NADH dehydrogenase [ubiquinone] iron-sulfur protein 5 (NDUFS5) in Bos taurus

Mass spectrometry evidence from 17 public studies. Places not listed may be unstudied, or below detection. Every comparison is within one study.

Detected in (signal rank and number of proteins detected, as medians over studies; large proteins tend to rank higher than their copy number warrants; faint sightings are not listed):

• sperm; rank 540 of 1700 (3 studies, 500 to 570)
• skeletal muscle; rank 410 of 940 (1 study)
• granulosa cells; rank 920 of 4100 (1 study)
• longissimus thoracis muscle; rank 360 of 600 (1 study)
• testis; rank 1200 of 4400 (1 study)
• myoblasts; rank 1300 of 4800 (1 study)
• anterior pituitary; rank 1300 of 3800 (1 study)
• rumen epithelium; rank 1200 of 3000 (1 study)
• kidney; rank 1700 of 5200 (1 study)
• arcuate nucleus; rank 2000 of 4300 (1 study)
• MDBK cells (Bos taurus with Caprine alphaherpesvirus 1); rank 1800 of 3100 (1 study)
• blastocyst; rank 1500 of 2300 (1 study)
• MDBK cells; rank 1800 of 3100 (1 study)

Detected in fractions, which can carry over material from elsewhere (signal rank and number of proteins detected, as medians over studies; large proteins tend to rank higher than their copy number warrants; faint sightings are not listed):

• heart, mitochondria; rank 41 of 3500 (1 study)
• retinal rod outer segment discs, membranes; rank 80 of 380 (1 study)
• rod outer segments, membranes; rank 700 of 2900 (1 study)